# Prpf40b Pre-mRNA-processing factor 40 homolog B, Mus musculus [Q80W14]

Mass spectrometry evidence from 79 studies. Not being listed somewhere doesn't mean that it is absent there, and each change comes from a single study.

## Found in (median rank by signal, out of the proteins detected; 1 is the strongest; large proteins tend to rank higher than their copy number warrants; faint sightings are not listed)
* tendon — #400 of 2300 (1 study)
* primary neurons — #1800 of 9200 (1 study)
* glomerulus — #2000 of 6300 (1 study)
* round spermatids — #2200 of 6100 (2 studies, 1800 to 2700)
* cortical neurons (Mus musculus with West Nile virus) — #2200 of 4800 (1 study)
* forebrain excitatory neurons — #2100 of 4700 (1 study)
* spermatocytes — #2600 of 7000 (1 study)
* retina — #2800 of 5900 (6 studies, 2200 to 3600)
* spermatogonia — #3200 of 7300 (1 study)
* cortical neurons — #2900 of 6200 (4 studies, 2400 to 3400)
* MIN6 cells — #3600 of 8300 (1 study)
* testis — #3300 of 7200 (5 studies, 2700 to 4400)
* inhibitory forebrain neurons — #2400 of 3800 (1 study)
* cerebral cortex — #3300 of 7000 (5 studies, 1300 to 5600)
* ovary — #3600 of 7900 (1 study)
* embryonic cerebral cortex — #3400 of 6200 (2 studies, 3300 to 3400)
* neural retina — #3400 of 6200 (2 studies, 2800 to 4100)
* hippocampus — #3700 of 7300 (5 studies, 3400 to 4700)
* embryo head — #3800 of 7400 (1 study)
* embryonic stem cells — #3600 of 6400 (4 studies, 2200 to 4800)
* microglia — #4000 of 7000 (5 studies, 2900 to 4900)
* cerebellum — #3700 of 6000 (3 studies, 2500 to 4200)
* astrocytes — #3900 of 6200 (1 study)
* neocortex — #3600 of 5100 (1 study)
* nucleus accumbens — #3700 of 5400 (1 study)
* diaphragm — #3900 of 6100 (1 study)
* striatum — #4400 of 7700 (2 studies, 4300 to 4500)
* prefrontal cortex — #4000 of 6200 (1 study)
* liver — #4400 of 7200 (3 studies, 4100 to 4400)
* brain — #4600 of 8000 (6 studies, 3500 to 6000)
* B16-F10 cells — #4600 of 7400 (1 study)
* hippocampal neurons — #4800 of 8000 (1 study)
* liver sinusoidal endothelial cells — #4300 of 6500 (1 study)
* embryonic fibroblasts — #4600 of 7000 (2 studies, 3900 to 5300)
* glomeruli — #5400 of 9700 (1 study)
* lung — #5600 of 9700 (1 study)
* thalamus — #5400 of 8800 (1 study)
* spinal cord macrophages — #5300 of 8400 (1 study)
* somites — #5000 of 7500 (1 study)
* anterior presomitic mesoderm — #5000 of 7500 (1 study)
* IMG microglial cells — #5300 of 8100 (1 study)
* posterior presomitic mesoderm — #5100 of 7400 (1 study)

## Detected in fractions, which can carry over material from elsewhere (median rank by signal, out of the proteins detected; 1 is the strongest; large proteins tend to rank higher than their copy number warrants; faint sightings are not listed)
* forebrain excitatory neurons, nucleus — #360 of 2100 (1 study)
* brain, nucleus — #650 of 3100 (1 study)
* embryonic stem cells, chromatin — #1900 of 7900 (1 study)

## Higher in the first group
* 2i + LIF medium vs serum + LIF medium, in chromatin purified by SPACE from 46C mouse embryonic stem cells: 1.8x (n=2)
* mTOR inhibitor (48 h) vs untreated, in mouse E14 embryonic stem cells: 1.9x (n=3)
* E15.5 vs E14, in neocortex lysate of CD-1 mice: 1.6x (n=3)
* 24 h 2D culture of primary hepatocytes vs whole liver, in primary hepatocytes isolated from liver of adult male C57BL/6NTac mice and 2D-cultured vs liver of adult male C57BL/6NTac mice: quantified only in Cultured 24 h (n=8)

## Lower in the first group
* 450 mOsm/l medium vs 350 mOsm/l control, both at 37 °C, in quiescent primary lung fibroblasts from mice, grown to confluence in culture: 1.4x (n=2)

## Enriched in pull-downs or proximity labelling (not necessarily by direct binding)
* MECP2 BioID pull-down vs luciferase BioID control, in BioID streptavidin pull-downs from cultured mouse cortical neurons: 2.7x (n=3)

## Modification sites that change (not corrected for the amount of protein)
* S831 phosphorylation (Q80W14): JAK2 V617F vs wild-type JAK2, both untreated, in mouse Ba/F3 pro-B cells expressing JAK2: 3.5x lower (n=4)
* S831 phosphorylation (Q80W14): 450 mOsm/l medium vs 350 mOsm/l control, both at 37 °C, in quiescent primary lung fibroblasts from mice, grown to confluence in culture: 1.7x lower (n=2)